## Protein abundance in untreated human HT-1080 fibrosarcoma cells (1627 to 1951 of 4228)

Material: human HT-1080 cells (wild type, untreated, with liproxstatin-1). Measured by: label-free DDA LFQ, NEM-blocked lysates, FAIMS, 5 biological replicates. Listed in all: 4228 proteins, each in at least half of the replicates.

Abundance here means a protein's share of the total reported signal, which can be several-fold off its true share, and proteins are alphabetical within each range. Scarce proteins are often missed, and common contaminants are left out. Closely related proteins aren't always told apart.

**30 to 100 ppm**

| gene name | protein |
| --- | --- |
| AAMP | Angio-associated migratory cell protein |
| AATF | Protein AATF |
| ABI1 | Abl interactor 1 |
| ABR | Active breakpoint cluster region-related protein |
| ACACA | Acetyl-CoA carboxylase 1 |
| ACAD9 | Complex I assembly factor ACAD9, mitochondrial |
| ACBD3 | Golgi resident protein GCP60 |
| ACP1 | Low molecular weight phosphotyrosine protein phosphatase |
| ADI1 | Acireductone dioxygenase |
| ADPRS | ADP-ribosylhydrolase ARH3 |
| AFG2B | ATPase family gene 2 protein homolog B |
| AK1 | Adenylate kinase isoenzyme 1 |
| AKAP8 | A-kinase anchor protein 8 |
| AKR7A2 | Aflatoxin B1 aldehyde reductase member 2 |
| ALDH16A1 | Aldehyde dehydrogenase family 16 member A1 |
| AP2A2 | AP-2 complex subunit alpha-2 |
| AP3B1 | AP-3 complex subunit beta-1 |
| ARIH2 | E3 ubiquitin-protein ligase ARIH2 |
| ARPC5L | Actin-related protein 2/3 complex subunit 5-like protein |
| ATP1B1 | Sodium/potassium-transporting ATPase subunit beta-1 |
| ATP5MK | ATP synthase F(0) complex subunit k, mitochondrial |
| ATXN10 | Ataxin-10 |
| AUP1 | Lipid droplet-regulating VLDL assembly factor AUP1 |
| BCAT1 | Branched-chain-amino-acid aminotransferase, cytosolic |
| BID | BH3-interacting domain death agonist |
| BUD31 | Protein BUD31 homolog |
| CAT | Catalase |
| CCN1 | CCN family member 1 |
| CCNK | Cyclin-K |
| CD2AP | CD2-associated protein |
| CD2BP2 | CD2 antigen cytoplasmic tail-binding protein 2 |
| CDC123 | Translation initiation factor eIF2 assembly protein |
| CDC73 | Parafibromin |
| CFAP20 | Cilia- and flagella-associated protein 20 |
| CHCHD3 | MICOS complex subunit MIC19 |
| CLPTM1 | Putative lipid scramblase CLPTM1 |
| CLPX | ATP-dependent clpX-like chaperone, mitochondrial |
| CLUH | Clustered mitochondria protein homolog |
| CNOT1 | CCR4-NOT transcription complex subunit 1 |
| COPS8 | COP9 signalosome complex subunit 8 |
| CRK | Adapter molecule crk |
| CRKL | Crk-like protein |
| CSNK1A1/CSNK1A1L | Casein kinase I isoform alpha |
| CSTF2 | Cleavage stimulation factor subunit 2 |
| CSTF2T | Cleavage stimulation factor subunit 2 tau variant |
| CTNNBL1 | Beta-catenin-like protein 1 |
| CWC27 | Spliceosome-associated protein CWC27 homolog |
| CYRIB | CYFIP-related Rac1 interactor B |
| DCAF13 | DDB1- and CUL4-associated factor 13 |
| DCTD | Deoxycytidylate deaminase |
| DCUN1D1 | DCN1-like protein 1 |
| DDX3Y | ATP-dependent RNA helicase DDX3Y |
| DECR1 | 2,4-dienoyl-CoA reductase [(3E)-enoyl-CoA-producing], mitochondrial |
| DHRS7 | Dehydrogenase/reductase SDR family member 7 |
| DHX37 | Probable ATP-dependent RNA helicase DHX37 |
| DNAJC9 | DnaJ homolog subfamily C member 9 |
| DPM3 | Dolichol-phosphate mannosyltransferase subunit 3 |
| DRAP1 | Dr1-associated corepressor |
| DRG1 | Developmentally-regulated GTP-binding protein 1 |
| DRG2 | Developmentally-regulated GTP-binding protein 2 |
| ECE1 | Endothelin-converting enzyme 1 |
| ECI1 | Enoyl-CoA delta isomerase 1, mitochondrial |
| ECPAS | Proteasome adapter and scaffold protein ECM29 |
| EEF1A2 | Elongation factor 1-alpha 2 |
| EHD1 | EH domain-containing protein 1 |
| EIF2AK2 | Interferon-induced, double-stranded RNA-activated protein kinase |
| EIF2B2 | Translation initiation factor eIF2B subunit beta |
| EIF4E2 | Eukaryotic translation initiation factor 4E type 2 |
| ELOA | Elongin-A |
| ELP1 | Elongator complex protein 1 |
| EMC1 | ER membrane protein complex subunit 1 |
| EMC7 | Endoplasmic reticulum membrane protein complex subunit 7 |
| EML4 | Echinoderm microtubule-associated protein-like 4 |
| ENO2 | Gamma-enolase |
| ENOPH1 | Enolase-phosphatase E1 |
| ERGIC1 | Endoplasmic reticulum-Golgi intermediate compartment protein 1 |
| EXOC4 | Exocyst complex component 4 |
| FAF1 | FAS-associated factor 1 |
| FAF2 | FAS-associated factor 2 |
| FCF1 | rRNA-processing protein FCF1 homolog |
| FDFT1 | Squalene synthase |
| FIP1L1 | Pre-mRNA 3'-end-processing factor FIP1 |
| FN1 | Fibronectin |
| FOXK1 | Forkhead box protein K1 |
| FTH1 | Ferritin heavy chain |
| GAPVD1 | GTPase-activating protein and VPS9 domain-containing protein 1 |
| GATAD2A | Transcriptional repressor p66-alpha |
| GATD3 | Glutamine amidotransferase-like class 1 domain-containing protein 3, mitochondrial |
| GDF15 | Growth/differentiation factor 15 |
| GFUS | GDP-L-fucose synthase |
| GMPR2 | GMP reductase 2 |
| GNA11 | Guanine nucleotide-binding protein subunit alpha-11 |
| GOLGB1 | Golgin subfamily B member 1 |
| GPD2 | Glycerol-3-phosphate dehydrogenase, mitochondrial |
| GSK3B | Glycogen synthase kinase-3 beta |
| GTF2F1 | General transcription factor IIF subunit 1 |
| HBS1L | HBS1-like protein |
| HEXA | Beta-hexosaminidase subunit alpha |
| HSPA14 | Heat shock 70 kDa protein 14 |
| HUWE1 | E3 ubiquitin-protein ligase HUWE1 |
| IDH3B | Isocitrate dehydrogenase [NAD] subunit beta, mitochondrial |
| IFT25 | Intraflagellar transport protein 25 homolog |
| ILKAP | Integrin-linked kinase-associated serine/threonine phosphatase 2C |
| IPO4 | Importin-4 |
| KIFBP | KIF-binding protein |
| KIFC1 | Kinesin-like protein KIFC1 |
| KYAT1 | Kynurenine--oxoglutarate transaminase 1 |
| LAMB3 | Laminin subunit beta-3 |
| LETM1 | Mitochondrial proton/calcium exchanger protein |
| LGALS3 | Galectin-3 |
| LSG1 | Large subunit GTPase 1 homolog |
| LSM12 | Protein LSM12 |
| LSM4 | U6 snRNA-associated Sm-like protein LSm4 |
| LSM5 | U6 snRNA-associated Sm-like protein LSm5 |
| LTV1 | Protein LTV1 homolog |
| LYPLA1 | Acyl-protein thioesterase 1 |
| MAGEA1 | Melanoma-associated antigen 1 |
| MAK16 | Protein MAK16 homolog |
| MAPK14 | Mitogen-activated protein kinase 14 |
| MARK2 | Serine/threonine-protein kinase MARK2 |
| MBOAT7 | Membrane-bound acylglycerophosphatidylinositol O-acyltransferase MBOAT7 |
| MCAM | Cell surface glycoprotein MUC18 |
| ME2 | NAD-dependent malic enzyme, mitochondrial |
| METTL3 | N(6)-adenosine-methyltransferase catalytic subunit METTL3 |
| MFAP1 | Microfibrillar-associated protein 1 |
| MFGE8 | Lactadherin |
| MICAL2 | [F-actin]-monooxygenase MICAL2 |
| MIDEAS | Mitotic deacetylase-associated SANT domain protein |
| MPHOSPH10 | U3 small nucleolar ribonucleoprotein protein MPP10 |
| MPST | 3-mercaptopyruvate sulfurtransferase |
| MRE11 | Double-strand break repair protein MRE11 |
| MRPL15 | Large ribosomal subunit protein uL15m |
| MRPL3 | Large ribosomal subunit protein uL3m |
| MRPS25 | Small ribosomal subunit protein mS25 |
| MSMO1 | Methylsterol monooxygenase 1 |
| MSRA | Mitochondrial peptide methionine sulfoxide reductase |
| MTCH1 | Mitochondrial carrier homolog 1 |
| MTHFD2 | Bifunctional methylenetetrahydrofolate dehydrogenase/cyclohydrolase, mitochondrial |
| MVD | Diphosphomevalonate decarboxylase |
| MYADM | Myeloid-associated differentiation marker |
| MYO1E | Unconventional myosin-Ie |
| NAE1 | NEDD8-activating enzyme E1 regulatory subunit |
| NAPA | Alpha-soluble NSF attachment protein |
| NARS |  |
| NCAPD2 | Condensin complex subunit 1 |
| NCAPG | Condensin complex subunit 3 |
| NCSTN | Nicastrin |
| NDUFA4 | Cytochrome c oxidase subunit NDUFA4 |
| NDUFB11 | NADH dehydrogenase [ubiquinone] 1 beta subcomplex subunit 11, mitochondrial |
| NDUFS2 | NADH dehydrogenase [ubiquinone] iron-sulfur protein 2, mitochondrial |
| NEDD4L | E3 ubiquitin-protein ligase NEDD4-like |
| NELFA | Negative elongation factor A |
| NFKB1 | Nuclear factor NF-kappa-B p105 subunit |
| NIBAN1 | Protein Niban 1 |
| NIT2 | Omega-amidase NIT2 |
| NOL11 | Nucleolar protein 11 |
| NOP16 | Nucleolar protein 16 |
| NRDC | Nardilysin |
| NSF | Vesicle-fusing ATPase |
| NUBP1 | Cytosolic Fe-S cluster assembly factor NUBP1 |
| NUDCD1 | NudC domain-containing protein 1 |
| NUFIP2 | FMR1-interacting protein NUFIP2 |
| NUMB | Protein numb homolog |
| NUP160 | Nuclear pore complex protein Nup160 |
| NUP214 | Nuclear pore complex protein Nup214 |
| NUP54 | Nucleoporin p54 |
| NUP58 | Nucleoporin p58/p45 |
| NUP88 | Nuclear pore complex protein Nup88 |
| NXF1 | Nuclear RNA export factor 1 |
| OGFR | Opioid growth factor receptor |
| OGT | UDP-N-acetylglucosamine--peptide N-acetylglucosaminyltransferase 110 kDa subunit |
| OSBPL8 | Oxysterol-binding protein-related protein 8 |
| OXA1L | Mitochondrial inner membrane protein OXA1L |
| P4HA2 | Prolyl 4-hydroxylase subunit alpha-2 |
| PAK1IP1 | p21-activated protein kinase-interacting protein 1 |
| PBDC1 | Protein PBDC1 |
| PC | Pyruvate carboxylase, mitochondrial |
| PCID2 | PCI domain-containing protein 2 |
| PCYT2 | Ethanolamine-phosphate cytidylyltransferase |
| PDCL3 | Phosducin-like protein 3 |
| PEA15 | Astrocytic phosphoprotein PEA-15 |
| PFDN5 | Prefoldin subunit 5 |
| PGAM5 | Serine/threonine-protein phosphatase PGAM5, mitochondrial |
| PGLS | 6-phosphogluconolactonase |
| PHAX | Phosphorylated adapter RNA export protein |
| PIN4 | Peptidyl-prolyl cis-trans isomerase NIMA-interacting 4 |
| PLAU | Urokinase-type plasminogen activator |
| PLOD3 | Multifunctional procollagen lysine hydroxylase and glycosyltransferase LH3 |
| POGZ | Pogo transposable element with ZNF domain |
| POLDIP3 | Polymerase delta-interacting protein 3 |
| POLE3 | DNA polymerase epsilon subunit 3 |
| PPME1 | Protein phosphatase methylesterase 1 |
| PRCP | Lysosomal Pro-X carboxypeptidase |
| PRKAG1 | 5'-AMP-activated protein kinase subunit gamma-1 |
| PRKAR1A | cAMP-dependent protein kinase type I-alpha regulatory subunit |
| PRKCA | Protein kinase C alpha type |
| PRMT3 | Protein arginine N-methyltransferase 3 |
| PRP4K | Serine/threonine-protein kinase PRP4 homolog |
| PSMB9 | Proteasome subunit beta type-9 |
| PSMD10 | 26S proteasome non-ATPase regulatory subunit 10 |
| PSMD9 | 26S proteasome non-ATPase regulatory subunit 9 |
| PSMF1 | Proteasome inhibitor PI31 subunit |
| PTCD3 | Small ribosomal subunit protein mS39 |
| PTP4A2 | Protein tyrosine phosphatase type IVA 2 |
| PTPN12 | Tyrosine-protein phosphatase non-receptor type 12 |
| PTPN14 | Tyrosine-protein phosphatase non-receptor type 14 |
| PWP1 | Periodic tryptophan protein 1 homolog |
| PWP2 | Periodic tryptophan protein 2 homolog |
| RAB18 | Ras-related protein Rab-18 |
| RAB21 | Ras-related protein Rab-21 |
| RAB5B | Ras-related protein Rab-5B |
| RABGGTB | Geranylgeranyl transferase type-2 subunit beta |
| RAD21 | Double-strand-break repair protein rad21 homolog |
| RAD23A | UV excision repair protein RAD23 homolog A |
| RAP1GDS1 | Rap1 GTPase-GDP dissociation stimulator 1 |
| RASAL2 | Ras GTPase-activating protein nGAP |
| RBM10 | RNA-binding protein 10 |
| RBM15 | RNA-binding protein 15 |
| RBM42 | RNA-binding protein 42 |
| RCL1 | RNA 3'-terminal phosphate cyclase-like protein |
| RFC2 | Replication factor C subunit 2 |
| RFC5 | Replication factor C subunit 5 |
| RFTN1 | Raftlin |
| RIF1 | Telomere-associated protein RIF1 |
| RIOK1 | Serine/threonine-protein kinase RIO1 |
| RPA3 | Replication protein A 14 kDa subunit |
| RPP40 | Ribonuclease P protein subunit p40 |
| RPS26/RPS26P11 | Small ribosomal subunit protein eS26 |
| RRP1 | Ribosomal RNA processing protein 1 homolog A |
| RRP1B | Ribosomal RNA processing protein 1 homolog B |
| RRP7A | Ribosomal RNA-processing protein 7 homolog A |
| RTCA | RNA 3'-terminal phosphate cyclase |
| RUNX1 | Runt-related transcription factor 1 |
| SCAMP2 | Secretory carrier-associated membrane protein 2 |
| SCAMP3 | Secretory carrier-associated membrane protein 3 |
| SCD | Stearoyl-CoA desaturase |
| SCFD1 | Sec1 family domain-containing protein 1 |
| SDAD1 | Protein SDA1 homolog |
| SDE2 | Splicing regulator SDE2 |
| SDHB | Succinate dehydrogenase [ubiquinone] iron-sulfur subunit, mitochondrial |
| SEC24B | Protein transport protein Sec24B |
| SEC62 | Translocation protein SEC62 |
| SERPINB8 | Serpin B8 |
| SF3B5 | Splicing factor 3B subunit 5 |
| SGTA | Small glutamine-rich tetratricopeptide repeat-containing protein alpha |
| SKIC8 | Superkiller complex protein 8 |
| SLC25A4 | ADP/ATP translocase 1 |
| SLC30A7 | Zinc transporter 7 |
| SLTM | SAFB-like transcription modulator |
| SMARCB1 | SWI/SNF-related matrix-associated actin-dependent regulator of chromatin subfamily B member 1 |
| SMARCC1 | SWI/SNF complex subunit SMARCC1 |
| SMARCE1 | SWI/SNF-related matrix-associated actin-dependent regulator of chromatin subfamily E member 1 |
| SMN1 | Survival motor neuron protein |
| SMNDC1 | Survival of motor neuron-related-splicing factor 30 |
| SNRNP40 | U5 small nuclear ribonucleoprotein 40 kDa protein |
| SNX3 | Sorting nexin-3 |
| SNX6 | Sorting nexin-6 |
| SPRYD4 | SPRY domain-containing protein 4 |
| SPRYD7 | SPRY domain-containing protein 7 |
| SRI | Sorcin |
| SRP19 | Signal recognition particle 19 kDa protein |
| SSX1 | Protein SSX1 |
| STEAP3 | Metalloreductase STEAP3 |
| STIM1 | Stromal interaction molecule 1 |
| SUCLG1 | Succinate--CoA ligase [ADP/GDP-forming] subunit alpha, mitochondrial |
| SUN2 | SUN domain-containing protein 2 |
| SUPT4H1 | Transcription elongation factor SPT4 |
| SUPT6H | Transcription elongation factor SPT6 |
| SURF4 | Surfeit locus protein 4 |
| SURF6 | Surfeit locus protein 6 |
| TATDN1 | Deoxyribonuclease TATDN1 |
| TFAM | Transcription factor A, mitochondrial |
| THOC6 | THO complex subunit 6 |
| TIGAR | Fructose-2,6-bisphosphatase TIGAR |
| TM9SF3 | Transmembrane 9 superfamily member 3 |
| TMEM14C | Transmembrane protein 14C |
| TMEM201 | Transmembrane protein 201 |
| TMEM214 | Transmembrane protein 214 |
| TNPO3 | Transportin-3 |
| TP53I3 | Quinone oxidoreductase PIG3 |
| TRMT10C | tRNA methyltransferase 10 homolog C |
| TRMT61A | tRNA (adenine(58)-N(1))-methyltransferase catalytic subunit TRMT61A |
| TUBG1/TUBG2 | Tubulin gamma-1 chain |
| TUBGCP2 | Gamma-tubulin complex component 2 |
| TUBGCP3 | Gamma-tubulin complex component 3 |
| TXN2 | Thioredoxin, mitochondrial |
| UBE2E1/UBE2E2/UBE2E3 | Ubiquitin-conjugating enzyme E2 E1 |
| UBE2H | Ubiquitin-conjugating enzyme E2 H |
| UBE2S | Ubiquitin-conjugating enzyme E2 S |
| UBE3A | Ubiquitin-protein ligase E3A |
| UBLCP1 | Ubiquitin-like domain-containing CTD phosphatase 1 |
| UBP1 | Upstream-binding protein 1 |
| UFD1 | Ubiquitin recognition factor in ER-associated degradation protein 1 |
| USP10 | Ubiquitin carboxyl-terminal hydrolase 10 |
| USP15 | Ubiquitin carboxyl-terminal hydrolase 15 |
| USP47 | Ubiquitin carboxyl-terminal hydrolase 47 |
| UTP11 | Probable U3 small nucleolar RNA-associated protein 11 |
| UTP25 | U3 small nucleolar RNA-associated protein 25 homolog |
| UTP4 | U3 small nucleolar RNA-associated protein 4 homolog |
| VAMP7 | Vesicle-associated membrane protein 7 |
| VMA21 | Vacuolar ATPase assembly integral membrane protein VMA21 |
| VPS26A | Vacuolar protein sorting-associated protein 26A |
| VPS26B | Vacuolar protein sorting-associated protein 26B |
| VPS4B | Vacuolar protein sorting-associated protein 4B |
| VRK1 | Serine/threonine-protein kinase VRK1 |
| VTA1 | Vacuolar protein sorting-associated protein VTA1 homolog |
| WBP11 | WW domain-binding protein 11 |
| WDR26 | WD repeat-containing protein 26 |
| WDR3 | WD repeat-containing protein 3 |
| WDR36 | WD repeat-containing protein 36 |
| WDR43 | WD repeat-containing protein 43 |
| WDR46 | WD repeat-containing protein 46 |
| WDR75 | WD repeat-containing protein 75 |
| WDR82 | WD repeat-containing protein 82 |
| XPO7 | Exportin-7 |
| YJU2 | Splicing factor YJU2 |
| YLPM1 | YLP motif-containing protein 1 |
| YTHDF2 | YTH domain-containing family protein 2 |
| ZC3H11A/ZC3H11C | Zinc finger CCCH domain-containing protein 11A |
| ZC3H14 | Zinc finger CCCH domain-containing protein 14 |
| ZC3H18 | Zinc finger CCCH domain-containing protein 18 |
| ZC3H4 | Zinc finger CCCH domain-containing protein 4 |
| ZCCHC8 | Zinc finger CCHC domain-containing protein 8 |
| ZNF22 | Zinc finger protein 22 |
| ZRANB2 | Zinc finger Ran-binding domain-containing protein 2 |